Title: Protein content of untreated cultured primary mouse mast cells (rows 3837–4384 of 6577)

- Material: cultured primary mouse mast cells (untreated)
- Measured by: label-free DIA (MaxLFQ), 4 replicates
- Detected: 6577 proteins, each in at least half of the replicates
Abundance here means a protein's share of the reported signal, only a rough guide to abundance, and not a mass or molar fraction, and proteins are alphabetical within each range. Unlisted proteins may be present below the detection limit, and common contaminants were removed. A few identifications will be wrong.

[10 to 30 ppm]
- 1600014C10Rik (RIKEN cDNA 1600014C10 gene)
- 3110082I17Rik (RIKEN cDNA 3110082I17 gene)
- Aamdc (Mth938 domain-containing protein)
- Aamp (Angio-associated migratory protein)
- Aatf (Protein AATF)
- Abcd1 (ATP-binding cassette sub-family D member 1)
- Abhd11 (sn-1-specific diacylglycerol lipase ABHD11)
- Acadsb (Short/branched chain specific acyl-CoA dehydrogenase, mitochondrial)
- Acbd5 (Acyl-CoA-binding domain-containing protein 5)
- Acbd6 (Acyl-CoA-binding domain-containing protein 6)
- Acsl3 (Fatty acid CoA ligase Acsl3)
- Acss1 (Acetyl-coenzyme A synthetase 2-like, mitochondrial)
- Actn1 (Alpha-actinin-1)
- Adam15 (Disintegrin and metalloproteinase domain-containing protein 15)
- Adam9 (Disintegrin and metalloproteinase domain-containing protein 9)
- Adcy3 (Adenylate cyclase type 3)
- Adpgk (ADP-dependent glucokinase)
- Afg3l1 (Mitochondrial inner membrane m-AAA protease component AFG3L1)
- Ago2 (Protein argonaute-2)
- Ahsa2 (Activator of 90 kDa heat shock protein ATPase homolog 2)
- Akr1c12 (Aldo-keto reductase a)
- Akt1s1 (Proline-rich AKT1 substrate 1)
- Alkbh3 (Alpha-ketoglutarate-dependent dioxygenase alkB homolog 3)
- Anapc1 (Anaphase-promoting complex subunit 1)
- Angpt1 (Angiopoietin-1)
- Ankmy2 (Ankyrin repeat and MYND domain-containing protein 2)
- Ankrd50 (Ankyrin repeat domain 50)
- Ankzf1 (tRNA endonuclease ANKZF1)
- Ap1g2 (AP-1 complex subunit gamma-like 2)
- Ap1s1 (AP-1 complex subunit sigma-1A)
- Ap3s2 (AP-3 complex subunit sigma-2)
- Apool (MICOS complex subunit Mic27)
- Arih2 (E3 ubiquitin-protein ligase ARIH2)
- Armt1 (Damage-control phosphatase ARMT1)
- Asns (Asparagine synthetase [glutamine-hydrolyzing])
- Atad2 (ATPase family AAA domain-containing protein 2)
- Atf2 (Cyclic AMP-dependent transcription factor ATF-2)
- Atg16l1 (Autophagy-related protein 16-1)
- Atp2b1 (Plasma membrane calcium-transporting ATPase 1)
- Atraid (All-trans retinoic acid-induced differentiation factor)
- Atxn7l1 (Ataxin 7-like 1)
- Aup1 (Lipid droplet-regulating VLDL assembly factor AUP1)
- Aven (Cell death regulator Aven)
- Azi2 (5-azacytidine-induced protein 2)
- B4galt7 (Beta-1,4-galactosyltransferase 7)
- Baiap2 (BAR/IMD domain-containing adapter protein 2)
- Bbln (Bublin coiled-coil protein)
- Bbx (HMG box transcription factor BBX)
- Bcat2 (Branched-chain-amino-acid aminotransferase, mitochondrial)
- Bcl7c (B-cell CLL/lymphoma 7 protein family member C)
- Bcor (BCL-6 corepressor)
- Bmpr2 (Bone morphogenetic protein receptor type-2)
- Borcs5 (BLOC-1-related complex subunit 5)
- Bpnt2 (Golgi-resident adenosine 3',5'-bisphosphate 3'-phosphatase)
- Bptf (Bromodomain PHD finger transcription factor)
- Brd8 (Bromodomain-containing protein 8)
- Bri3bp (BRI3-binding protein)
- Btd (Biotinidase)
- Bub1b (Mitotic checkpoint serine/threonine-protein kinase BUB1 beta)
- Bysl (Bystin)
- Ca13 (Carbonic anhydrase 13)
- Calhm2 (Calcium homeostasis modulator protein 2)
- Camkk1 (Calcium/calmodulin-dependent protein kinase kinase 1)
- Camkk2 (Calcium/calmodulin-dependent protein kinase kinase 2)
- Camsap1 (Calmodulin-regulated spectrin-associated protein 1)
- Cbl (E3 ubiquitin-protein ligase CBL)
- Cbll1 (E3 ubiquitin-protein ligase Hakai)
- Ccdc134 (Coiled-coil domain-containing protein 134)
- Ccdc167 (Coiled-coil domain-containing protein 167)
- Ccdc97 (Coiled-coil domain-containing protein 97)
- Ccsap (Centriole, cilia and spindle-associated protein)
- Ccz1 (Vacuolar fusion protein CCZ1 homolog)
- Cd151 (CD151 antigen)
- Cd33 (Myeloid cell surface antigen CD33)
- Cd96 (T-cell surface protein tactile)
- Cdc16 (Cell division cycle protein 16 homolog)
- Cdc23 (Cell division cycle protein 23 homolog)
- Cdc34 (Ubiquitin-conjugating enzyme E2 R1)
- Cdk12 (Cyclin-dependent kinase 12)
- Cdkn1b (Cyclin-dependent kinase inhibitor 1B)
- Cdkn2c (Cyclin-dependent kinase 4 inhibitor C)
- Ceacam1 (Cell adhesion molecule CEACAM1)
- Cemip2 (Cell surface hyaluronidase)
- Cenpq (Centromere protein Q)
- Cep192 (Centrosomal protein 192)
- Cep85 (Centrosomal protein of 85 kDa)
- Chchd1 (Small ribosomal subunit protein mS37)
- Chd2 (Chromodomain-helicase-DNA-binding protein 2)
- Chmp7 (Charged multivesicular body protein 7)
- Chpf2 (Hexosyltransferase)
- Chsy1 (Chondroitin sulfate synthase 1)
- Churc1 (Protein Churchill)
- Ciao2a (Cytosolic iron-sulfur assembly component 2A)
- Clpx (ATP-dependent clpX-like chaperone, mitochondrial)
- Cmc1 (COX assembly mitochondrial protein homolog)
- Cmip (C-Maf-inducing protein)
- Cnot10 (CCR4-NOT transcription complex subunit 10)
- Cnot9 (CCR4-NOT transcription complex subunit 9)
- Coa7 (Cytochrome c oxidase assembly factor 7)
- Cog4 (Conserved oligomeric Golgi complex subunit 4)
- Cog8 (Conserved oligomeric Golgi complex subunit 8)
- Commd10 (COMM domain-containing protein 10)
- Commd7 (COMM domain-containing protein 7)
- Comtd1 (Catechol O-methyltransferase domain-containing protein 1)
- Coq9 (Ubiquinone biosynthesis protein COQ9, mitochondrial)
- Cpd (Carboxypeptidase D)
- Cpox (Oxygen-dependent coproporphyrinogen-III oxidase, mitochondrial)
- Cpsf4 (Cleavage and polyadenylation specificity factor subunit 4)
- Creld1 (Protein disulfide isomerase Creld1)
- Crk (Adapter molecule crk)
- Crocc (Rootletin)
- Cryl1 (Lambda-crystallin homolog)
- Ctu2 (Cytoplasmic tRNA 2-thiolation protein 2)
- Cul2 (Cullin-2)
- Cul3 (Cullin-3)
- Cwf19l1 (CWF19-like protein 1)
- Cyp20a1 (Cytochrome P450 20A1)
- Cyth1 (Cytohesin-1)
- Cytip (Cytohesin-interacting protein)
- Dcaf6 (DDB1- and CUL4-associated factor 6)
- Dctn5 (Dynactin subunit 5)
- Ddx27 (Probable ATP-dependent RNA helicase DDX27)
- Ddx39a (ATP-dependent RNA helicase DDX39A)
- Ddx47 (Probable ATP-dependent RNA helicase DDX47)
- Derl2 (Derlin-2)
- Dhrs13 (Dehydrogenase/reductase SDR family member 13)
- Dhx36 (ATP-dependent DNA/RNA helicase DHX36)
- Dhx37 (DEAH (Asp-Glu-Ala-His) box polypeptide 37)
- Dhx8 (ATP-dependent RNA helicase DHX8)
- Diaph3 (Protein diaphanous homolog 3)
- Dip2c (Dip2c protein)
- Dmd (Dystrophin)
- Dnaja4 (DnaJ homolog subfamily A member 4)
- Dnajc10 (DnaJ homolog subfamily C member 10)
- Dnajc17 (DnaJ homolog subfamily C member 17)
- Dnajc19 (Mitochondrial import inner membrane translocase subunit TIM14)
- Dohh (Deoxyhypusine hydroxylase)
- Dtymk (Thymidylate kinase)
- E2f4 (Transcription factor E2F4)
- Edc3 (Enhancer of mRNA-decapping protein 3)
- Efcab14 (EF-hand calcium-binding domain-containing protein 14)
- Efr3a (Protein EFR3 homolog A)
- Ehmt1 (Histone-lysine N-methyltransferase EHMT1)
- Ei24 (Etoposide-induced protein 2.4)
- Eif2b5 (Translation initiation factor eIF2B subunit epsilon)
- Elp3 (Elongator complex protein 3)
- Elp4 (Elongator complex protein 4)
- Emc1 (ER membrane protein complex subunit 1)
- Erlec1 (Endoplasmic reticulum lectin 1)
- Erlin1 (Erlin-1)
- Etv6 (Transcription factor ETV6)
- F2r (Proteinase-activated receptor 1)
- Fabp5 (Fatty acid-binding protein 5)
- Fahd2a (Oxaloacetate tautomerase Fahd2a, mitochondrial)
- Fam120c (Constitutive coactivator of PPAR-gamma-like protein 2)
- Fam20b (Glycosaminoglycan xylosylkinase)
- Fam219a (Protein FAM219A)
- Fam76b (Protein FAM76B)
- Far1 (Fatty acyl-CoA reductase 1)
- Fbrs (Probable fibrosin-1)
- Fgl2 (Fibroleukin)
- Filip1l (Filamin A-interacting protein 1-like)
- Fiz1 (Flt3-interacting zinc finger protein 1)
- Fkbp11 (Peptidyl-prolyl cis-trans isomerase FKBP11)
- Fkbpl (FK506-binding protein-like)
- Fn3krp (Ketosamine-3-kinase)
- Foxj3 (Forkhead box protein J3)
- Frmpd1 (FERM and PDZ domain-containing protein 1)
- Ftsj1 (tRNA (cytidine(32)/guanosine(34)-2'-O)-methyltransferase)
- Gabpb1 (GA-binding protein subunit beta-1)
- Gabpb2 (GA-binding protein subunit beta-2)
- Galns (N-acetylgalactosamine-6-sulfatase)
- Galnt2 (Polypeptide N-acetylgalactosaminyltransferase 2)
- Galnt7 (N-acetylgalactosaminyltransferase 7)
- Gcsam (Germinal center-associated signaling and motility protein)
- Gemin2 (Gem-associated protein 2)
- Gfer (FAD-linked sulfhydryl oxidase ALR)
- Gga3 (ADP-ribosylation factor-binding protein GGA3)
- Gins1 (DNA replication complex GINS protein PSF1)
- Gins4 (DNA replication complex GINS protein SLD5)
- Gla (Alpha-galactosidase A)
- Glipr1 (Glioma pathogenesis-related protein 1)
- Glrx2 (Glutaredoxin-2, mitochondrial)
- Gm56451 (Predicted gene, 56451)
- Gnpnat1 (Glucosamine 6-phosphate N-acetyltransferase)
- Gnptg (N-acetylglucosamine-1-phosphotransferase subunit gamma)
- Golph3 (Golgi phosphoprotein 3)
- Gpr171 (G-protein coupled receptor 171)
- Gramd1b (Protein Aster-B)
- Grk5 (G protein-coupled receptor kinase 5)
- Gskip (GSK3B-interacting protein)
- Gtf3c2 (General transcription factor 3C polypeptide 2)
- Gtse1 (G2 and S phase-expressed protein 1)
- Guk1 (Guanylate kinase)
- Gvin1 (Interferon-induced very large GTPase 1)
- H1f10 (H1 histone family, member X)
- Haus1 (HAUS augmin-like complex subunit 1)
- Hdac6 (Protein deacetylase HDAC6)
- Hdc (Histidine decarboxylase)
- Hdhd2 (Haloacid dehalogenase-like hydrolase domain-containing protein 2)
- Helz (Probable helicase with zinc finger domain)
- Hint2 (Adenosine 5'-monophosphoramidase HINT2)
- Hip1r (Huntingtin-interacting protein 1-related protein)
- Hirip3 (HIRA-interacting protein 3)
- Hivep2 (Transcription factor HIVEP2)
- Hmbs (Porphobilinogen deaminase)
- Hmmr (Hyaluronan mediated motility receptor)
- Hs6st1 (Heparan-sulfate 6-O-sulfotransferase 1)
- Hspbp1 (Hsp70-binding protein 1)
- Htt (Huntingtin)
- Hycc1 (Hyccin)
- Ikzf5 (Zinc finger protein Pegasus)
- Il17ra (Interleukin-17 receptor A)
- Imp4 (U3 small nucleolar ribonucleoprotein protein IMP4)
- Impa2 (Inositol monophosphatase 2)
- Ints1 (Integrator complex subunit 1)
- Ints4 (Integrator complex subunit 4)
- Ipo11 (Importin-11)
- Irf9 (Interferon regulatory factor 9)
- Isg15 (Ubiquitin-like protein ISG15)
- Ivns1abp (Influenza virus NS1A-binding protein homolog)
- Jade2 (E3 ubiquitin-protein ligase Jade-2)
- Jund (Transcription factor JunD)
- Kalrn (Kalirin)
- Kct2 (Keratinocyte-associated transmembrane protein 2)
- Kctd10 (BTB/POZ domain-containing adapter for CUL3-mediated RhoA degradation protein 3)
- Kdsr (3-ketodihydrosphingosine reductase)
- Kgd4 (Alpha-ketoglutarate dehydrogenase component 4)
- Kiaa0319l (Dyslexia-associated protein KIAA0319-like protein)
- Kif20a (Kinesin-like protein KIF20A)
- Kif3a (Kinesin-like protein KIF3A)
- Kif4 (Chromosome-associated kinesin KIF4)
- Klf13 (Krueppel-like factor 13)
- Kras (GTPase KRas)
- Lamc1 (Laminin subunit gamma-1)
- Lancl2 (LanC-like protein 2)
- Laptm4a (Lysosomal-associated transmembrane protein 4A)
- Lcmt1 (Leucine carboxyl methyltransferase 1)
- Leng8 (Leukocyte receptor cluster member 8 homolog)
- Lhpp (Phospholysine phosphohistidine inorganic pyrophosphate phosphatase)
- Lin37 (Protein lin-37 homolog)
- Lpar1 (Lysophosphatidic acid receptor 1)
- Lpcat1 (Lysophosphatidylcholine acyltransferase 1)
- Lrp10 (Low-density lipoprotein receptor-related protein 10)
- Lsg1 (Large subunit GTPase 1 homolog)
- Lsm1 (U6 snRNA-associated Sm-like protein LSm1)
- Man1b1 (Endoplasmic reticulum mannosyl-oligosaccharide 1,2-alpha-mannosidase)
- Map2k5 (Dual specificity mitogen-activated protein kinase kinase 5)
- Map3k11 (Mitogen-activated protein kinase kinase kinase 11)
- Map3k2 (Mitogen-activated protein kinase kinase kinase 2)
- Map3k5 (Mitogen-activated protein kinase kinase kinase 5)
- Map3k7 (Mitogen-activated protein kinase kinase kinase 7)
- Map4k5 (Mitogen-activated protein kinase kinase kinase kinase 5)
- Marcksl1 (MARCKS-related protein)
- Mblac1 (Metallo-beta-lactamase domain-containing protein 1)
- Mcfd2 (Multiple coagulation factor deficiency protein 2 homolog)
- Mcm3ap (Germinal-center associated nuclear protein)
- Mctp1 (Multiple C2 and transmembrane domain-containing protein 1)
- Me1 (NADP-dependent malic enzyme)
- Meak7 (MTOR-associated protein MEAK7)
- Med28 (Mediator of RNA polymerase II transcription subunit 28)
- Mfn1 (Mitofusin-1)
- Mfsd10 (Major facilitator superfamily domain-containing protein 10)
- Mib1 (E3 ubiquitin-protein ligase MIB1)
- Micall1 (MICAL-like protein 1)
- Mideas (Mitotic deacetylase-associated SANT domain protein)
- Mllt1 (Btk-PH-domain binding protein)
- Mmgt1 (ER membrane protein complex subunit 5)
- Mms19 (MMS19 nucleotide excision repair protein homolog)
- Morc2a (ATPase MORC2A)
- Mov10 (Putative helicase MOV-10)
- Mrfap1 (MORF4 family-associated protein 1)
- Mrpl13 (Large ribosomal subunit protein uL13m)
- Mrpl23 (Large ribosomal subunit protein uL23m)
- Mrpl28 (Large ribosomal subunit protein bL28m)
- Mrpl32 (Large ribosomal subunit protein bL32m)
- Mrpl39 (Large ribosomal subunit protein mL39)
- Mrpl49 (Large ribosomal subunit protein mL49)
- Mrps18b (Small ribosomal subunit protein mS40)
- Mrps21 (Small ribosomal subunit protein bS21m)
- Mrps27 (Small ribosomal subunit protein mS27)
- Mrps31 (Small ribosomal subunit protein mS31)
- Mta1 (Metastasis-associated protein MTA1)
- Mthfd2 (Bifunctional methylenetetrahydrofolate dehydrogenase/cyclohydrolase, mitochondrial)
- Mtmr6 (Phosphatidylinositol-3,5-bisphosphate 3-phosphatase MTMR6)
- Mtx2 (Metaxin-2)
- Mvb12b (Multivesicular body subunit 12B)
- Mycbp2 (E3 ubiquitin-protein ligase MYCBP2)
- Myl12b/Myl9 (Myosin regulatory light chain 12B)
- Myo6 (Unconventional myosin-VI)
- Mzt1 (Mitotic-spindle organizing protein 1)
- Naa50 (N-alpha-acetyltransferase 50)
- Nacc1 (Nucleus accumbens-associated protein 1)
- Nadk (NAD kinase)
- Naprt (Nicotinate phosphoribosyltransferase)
- Naxd (ATP-dependent (S)-NAD(P)H-hydrate dehydratase)
- Ncam1 (Neural cell adhesion molecule 1)
- Ncbp2 (Nuclear cap-binding protein subunit 2)
- Nckipsd (NCK-interacting protein with SH3 domain)
- Ncoa6 (Nuclear receptor coactivator 6)
- Ndufa5 (NADH dehydrogenase [ubiquinone] 1 alpha subcomplex subunit 5)
- Ndufa9 (NADH dehydrogenase [ubiquinone] 1 alpha subcomplex subunit 9, mitochondrial)
- Nedd1 (Protein NEDD1)
- Nelfcd (Negative elongation factor D)
- Nemf (Ribosome quality control complex subunit NEMF)
- Nf2 (Merlin)
- Nfatc3 (Nuclear factor of activated T-cells, cytoplasmic 3)
- Ngrn (Neugrin)
- Nipsnap2 (Protein NipSnap homolog 2)
- Nipsnap3b (Protein NipSnap homolog 3B)
- Nol10 (Nucleolar protein 10)
- Nop14 (Nucleolar protein 14)
- Npm3 (Nucleoplasmin-3)
- Nr2c1 (Nuclear receptor subfamily 2 group C member 1)
- Nsmce3 (Non-structural maintenance of chromosomes element 3 homolog)
- Ntmt1 (N-terminal Xaa-Pro-Lys N-methyltransferase 1)
- Nudcd1 (NudC domain-containing protein 1)
- Numbl (Numb-like protein)
- Nusap1 (Nucleolar and spindle-associated protein 1)
- Osbpl9 (Oxysterol-binding protein-related protein 9)
- Otud6b (Deubiquitinase OTUD6B)
- P4ha2 (Prolyl 4-hydroxylase subunit alpha-2)
- Pacs2 (Phosphofurin acidic cluster sorting protein 2)
- Pals2 (Protein PALS2)
- Pank2 (Pantothenate kinase 2, mitochondrial)
- Parn (Poly(A)-specific ribonuclease PARN)
- Parvb (Beta-parvin)
- Patl1 (Protein PAT1 homolog 1)
- Paxx (Protein PAXX)
- Pcdh1 (Protocadherin 1)
- Pclaf (PCNA-associated factor)
- Pcmtd1 (Protein-L-isoaspartate O-methyltransferase domain-containing protein 1)
- Pde3b (cGMP-inhibited 3',5'-cyclic phosphodiesterase 3B)
- Pde4dip (Myomegalin)
- Pde6d (Retinal rod rhodopsin-sensitive cGMP 3',5'-cyclic phosphodiesterase subunit delta)
- Pdzd8 (PDZ domain-containing protein 8)
- Pex13 (Peroxisomal membrane protein PEX13)
- Pex3 (Peroxisomal biogenesis factor 3)
- Pgm2l1 (Glucose 1,6-bisphosphate synthase)
- Pgs1 (CDP-diacylglycerol--glycerol-3-phosphate 3-phosphatidyltransferase, mitochondrial)
- Phc3 (Polyhomeotic-like protein 3)
- Phf6 (PHD finger protein 6)
- Phldb1 (Pleckstrin homology-like domain family B member 1)
- Phpt1 (14 kDa phosphohistidine phosphatase)
- Pi4ka (Phosphatidylinositol 4-kinase alpha)
- Pih1d1 (PIH1 domain-containing protein 1)
- Pik3c3 (Phosphatidylinositol 3-kinase catalytic subunit type 3)
- Pld1 (Phospholipase D1)
- Plk1 (Serine/threonine-protein kinase PLK1)
- Pmpca (Mitochondrial-processing peptidase subunit alpha)
- Pnisr (Arginine/serine-rich protein PNISR)
- Pofut1 (GDP-fucose protein O-fucosyltransferase 1)
- Polb (DNA polymerase beta)
- Pold4 (DNA polymerase delta subunit 4)
- Polr1d (DNA-directed RNA polymerases I and III subunit RPAC2)
- Polr1h (DNA-directed RNA polymerase I subunit RPA12)
- Polr3f (DNA-directed RNA polymerase III subunit RPC6)
- Pon2 (Serum paraoxonase/arylesterase 2)
- Ppat (Amidophosphoribosyltransferase)
- Ppil3 (Peptidyl-prolyl cis-trans isomerase-like 3)
- Ppip5k2 (Inositol hexakisphosphate and diphosphoinositol-pentakisphosphate kinase 2)
- Ppp2r5a (Serine/threonine-protein phosphatase 2A 56 kDa regulatory subunit alpha isoform)
- Ppp4c (Serine/threonine-protein phosphatase 4 catalytic subunit)
- Ppp6r2 (Serine/threonine-protein phosphatase 6 regulatory subunit 2)
- Prcp (Lysosomal Pro-X carboxypeptidase)
- Prdm2 (PR domain-containing 2, with ZNF domain)
- Prkab1 (5'-AMP-activated protein kinase subunit beta-1)
- Pros1 (Vitamin K-dependent protein S)
- Prune1 (Exopolyphosphatase PRUNE1)
- Prxl2a (Peroxiredoxin-like 2A)
- Psmg1 (Proteasome assembly chaperone 1)
- Ptcd3 (Small ribosomal subunit protein mS39)
- Ptprg (Receptor-type tyrosine-protein phosphatase gamma)
- Pus1 (Pseudouridylate synthase 1 homolog)
- Pus10 (tRNA pseudouridine synthase Pus10)
- Pvr (Poliovirus receptor)
- Pygo2 (Pygopus 2)
- Q8K039 (Uncharacterized protein KIAA1143 homolog)
- Q9CRC3 (UPF0235 protein C15orf40 homolog)
- R3hcc1 (R3H and coiled-coil domain-containing protein 1)
- R3hcc1l (Coiled-coil domain-containing protein R3HCC1L)
- R3hdm1 (R3H domain-containing 1)
- Rab12 (Ras-related protein Rab-12)
- Rab13 (Ras-related protein Rab-13)
- Rab33b (Ras-related protein Rab-33B)
- Rabgap1 (Rab GTPase-activating protein 1)
- Rabggta (Geranylgeranyl transferase type-2 subunit alpha)
- Ralgapb (Ral GTPase-activating protein subunit beta)
- Ramac (RNA guanine-N7 methyltransferase activating subunit)
- Rars2 (Probable arginine--tRNA ligase, mitochondrial)
- Rbck1 (RanBP-type and C3HC4-type zinc finger-containing protein 1)
- Rbm12 (RNA-binding protein 12)
- Rbm34 (RNA-binding protein 34)
- Rbm4 (RNA-binding protein 4)
- Rbm7 (RNA-binding protein 7)
- Reps2 (RalBP1-associated Eps domain-containing protein 2)
- Rexo4 (RNA exonuclease 4)
- Rfc3 (Replication factor C subunit 3)
- Rfx5 (DNA-binding protein Rfx5)
- Rgl2 (Ral guanine nucleotide dissociation stimulator-like 2)
- Rhot2 (Mitochondrial Rho GTPase 2)
- Rif1 (Telomere-associated protein RIF1)
- Ripk2 (Receptor-interacting serine/threonine-protein kinase 2)
- Rnf14 (E3 ubiquitin-protein ligase RNF14)
- Rnf167 (E3 ubiquitin-protein ligase RNF167)
- Rngtt (mRNA-capping enzyme)
- RO60 (RNA-binding protein Ro60)
- Rreb1 (Ras-responsive element-binding protein 1)
- Rrp15 (RRP15-like protein)
- Samd1 (Sterile alpha motif domain-containing protein 1)
- Sap130 (Histone deacetylase complex subunit SAP130)
- Sap30bp (SAP30-binding protein)
- Saraf (Store-operated calcium entry-associated regulatory factor)
- Sbno1 (Protein strawberry notch homolog 1)
- Scyl2 (SCY1-like protein 2)
- Sde2 (Splicing regulator SDE2)
- Sec23a (Protein transport protein Sec23A)
- Sec24a (Protein transport protein Sec24A)
- Sec24b (Sec24-related gene family, member B (S. cerevisiae))
- Secisbp2l (Selenocysteine insertion sequence-binding protein 2-like)
- Sema4c (Semaphorin-4C)
- Setd1a (Histone-lysine N-methyltransferase SETD1A)
- Setd3 (Actin-histidine N-methyltransferase)
- Sfr1 (Swi5-dependent recombination DNA repair protein 1 homolog)
- Sgf29 (SAGA-associated factor 29)
- Siae (Sialate O-acetylesterase)
- Sidt2 (SID1 transmembrane family member 2)
- Sil1 (Nucleotide exchange factor SIL1)
- Slc30a2 (Proton-coupled zinc antiporter SLC30A2)
- Slc30a7 (Zinc transporter 7)
- Slc38a1 (Sodium-coupled neutral amino acid symporter 1)
- Slc38a7 (Sodium-coupled neutral amino acid transporter 7)
- Slc38a9 (Neutral amino acid transporter 9)
- Slc39a6 (Zinc transporter ZIP6)
- Slc41a3 (Solute carrier family 41 member 3)
- Slc6a9 (Sodium- and chloride-dependent glycine transporter 1)
- Slc7a6os (Probable RNA polymerase II nuclear localization protein SLC7A6OS)
- Smchd1 (Structural maintenance of chromosomes flexible hinge domain-containing protein 1)
- Smg1 (Serine/threonine-protein kinase SMG1)
- Snrnp27 (U4/U6.U5 small nuclear ribonucleoprotein 27 kDa protein)
- Snx11 (Sorting nexin-11)
- Snx18 (Sorting nexin-18)
- Snx29 (Sorting nexin-29)
- Snx4 (Sorting nexin-4)
- Sox5 (Transcription factor SOX-5)
- Sp2 (Transcription factor Sp2)
- Sp3 (Transcription factor Sp3)
- Spc24 (Kinetochore protein Spc24)
- Spcs1 (Signal peptidase complex subunit 1)
- Specc1l (Cytospin-A)
- Spg11 (Spatacsin)
- Spice1 (Spindle and centriole-associated protein 1)
- Sqle (Squalene monooxygenase)
- Srxn1 (Sulfiredoxin-1)
- Ss18 (Protein SSXT)
- Stambp (STAM-binding protein)
- Stat4 (Signal transducer and activator of transcription 4)
- Stau1 (Double-stranded RNA-binding protein Staufen homolog 1)
- Stim2 (Stromal interaction molecule 2)
- Stk17b (Serine/threonine-protein kinase 17B)
- Suds3 (Sin3 histone deacetylase corepressor complex component SDS3)
- Sumf1 (Formylglycine-generating enzyme)
- Sun1 (SUN domain-containing protein 1)
- Syf2 (Pre-mRNA-splicing factor SYF2)
- Sympk (Symplekin)
- Tab1 (TGF-beta-activated kinase 1 and MAP3K7-binding protein 1)
- Taco1 (Translational activator of cytochrome c oxidase 1)
- Taf11 (Transcription initiation factor TFIID subunit 11)
- Taf4 (TATA-box-binding protein-associated factor 4)
- Taf9 (Transcription initiation factor TFIID subunit 9)
- Tbl2 (Transducin beta-like protein 2)
- Tbrg4 (FAST kinase domain-containing protein 4)
- Tbxas1 (Thromboxane-A synthase)
- Tdrp (Testis development-related protein)
- Telo2 (Telomere length regulation protein TEL2 homolog)
- Terf2 (Telomeric repeat-binding factor 2)
- Terf2ip (Telomeric repeat-binding factor 2-interacting protein 1)
- Tfb1m (Dimethyladenosine transferase 1, mitochondrial)
- Thtpa (Thiamine-triphosphatase)
- Tia1 (Cytotoxic granule associated RNA binding protein TIA1)
- Timm10b (Mitochondrial import inner membrane translocase subunit Tim10 B)
- Tjap1 (Tight junction-associated protein 1)
- Tma16 (Translation machinery-associated protein 16)
- Tmed1 (Transmembrane emp24 domain-containing protein 1)
- Tmem160 (Transmembrane protein 160)
- Tmem273 (Transmembrane protein 273)
- Tnks1bp1 (182 kDa tankyrase-1-binding protein)
- Tnrc18 (Trinucleotide repeat-containing gene 18 protein)
- Tns1 (Tensin-1)
- Tra2a (Transformer-2 protein homolog alpha)
- Tram1 (Translocating chain-associated membrane protein 1)
- Trappc5 (Trafficking protein particle complex subunit 5)
- Trappc6a (Trafficking protein particle complex subunit 6A)
- Trerf1 (Transcriptional-regulating factor 1)
- Trim21 (E3 ubiquitin-protein ligase TRIM21)
- Trio (Triple functional domain protein)
- Trmt1 (tRNA (guanine(26)-N(2))-dimethyltransferase)
- Trmt10a (tRNA methyltransferase 10 homolog A)
- Trmt1l (tRNA (guanine(27)-N(2))-dimethyltransferase)
- Tspan14 (Tetraspanin-14)
- Ttc4 (Tetratricopeptide repeat protein 4)
- Ttc5 (Tetratricopeptide repeat protein 5)
- Txn2 (Thioredoxin, mitochondrial)
- Ube2e1 (Ubiquitin-conjugating enzyme E2 E1)
- Ube2f (NEDD8-conjugating enzyme UBE2F)
- Ube2h (Ubiquitin-conjugating enzyme E2 H)
- Ube3c (Ubiquitin-protein ligase E3C)
- Ube4a (Ubiquitin conjugation factor E4 A)
- Ubr5 (E3 ubiquitin-protein ligase UBR5)
- Ubtd1 (Ubiquitin domain-containing protein 1)
- Uck1 (Uridine-cytidine kinase 1)
- Upf3b (UPF3 regulator of nonsense transcripts homolog B (yeast))
- Uqcc2 (Ubiquinol-cytochrome c reductase complex assembly factor 2)
- Usf1 (Upstream stimulatory factor 1)
- Usp10 (Ubiquitin carboxyl-terminal hydrolase 10)
- Usp38 (Ubiquitin carboxyl-terminal hydrolase 38)
- Uxs1 (UDP-glucuronic acid decarboxylase 1)
- Vamp5 (Vesicle-associated membrane protein 5)
- Virma (Protein virilizer homolog)
- Vmp1 (Vacuole membrane protein 1)
- Vopp1 (WW domain binding protein VOPP1)
- Vps13c (Intermembrane lipid transfer protein VPS13C)
- Vps16 (Vacuolar protein sorting-associated protein 16 homolog)
- Vsig10 (V-set and immunoglobulin domain-containing protein 10)
- Wasl (Actin nucleation-promoting factor WASL)
- Wbp4 (WW domain-binding protein 4)
- Wdhd1 (WD repeat and HMG-box DNA-binding protein 1)
- Wdr18 (WD repeat-containing protein 18)
- Wdr26 (WD repeat-containing protein 26)
- Wdr48 (WD repeat-containing protein 48)
- Wipi2 (WD repeat domain phosphoinositide-interacting protein 2)
- Wwp2 (NEDD4-like E3 ubiquitin-protein ligase WWP2)
- Xpc (DNA repair protein complementing XP-C cells homolog)
- Xpot (Exportin-T)
- Yipf3 (Protein YIPF3)
- Zbtb2 (Zinc finger and BTB domain-containing 2)
- Zc3h7a (Zinc finger CCCH type-containing 7 A)
- Zfp36l1 (mRNA decay activator protein ZFP36L1)
- Zfp91 (E3 ubiquitin-protein ligase ZFP91)
- Zfyve1 (Zinc finger FYVE domain-containing protein 1)
- Zgpat (Zinc finger CCCH-type with G patch domain-containing protein)
- Zmiz1 (Zinc finger MIZ domain-containing protein 1)
- Znf280c (Zinc finger protein 280C)
- Znf592 (Zinc finger protein 592)
- Znf598 (E3 ubiquitin-protein ligase ZNF598)
- Znf771 (Zinc finger protein 771)
- Znf787 (Zinc finger protein 787)
- Znfx1 (NFX1-type zinc finger-containing protein 1)